## ARPC1B (Actin-related protein 2/3 complex subunit), Canis lupus

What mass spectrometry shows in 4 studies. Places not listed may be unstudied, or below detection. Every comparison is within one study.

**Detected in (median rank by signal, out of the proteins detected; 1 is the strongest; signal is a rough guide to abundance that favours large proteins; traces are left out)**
endothelial colony-forming cells [#490 of 7200 (1 study)]
mammary tumor [#1200 of 2000 (1 study)]

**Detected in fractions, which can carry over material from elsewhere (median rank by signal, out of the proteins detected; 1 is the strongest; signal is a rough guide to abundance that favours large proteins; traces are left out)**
MDCK cells, extracellular vesicles [#110 of 570 (1 study)]
duodenum, mucus [#440 of 3300 (1 study)]
ileum, mucus [#510 of 3100 (1 study)]
distal colon, mucus [#660 of 3600 (1 study)]
jejunum, mucus [#660 of 3500 (1 study)]
proximal colon, mucus [#660 of 3200 (1 study)]
cecum, mucus [#610 of 2700 (1 study)]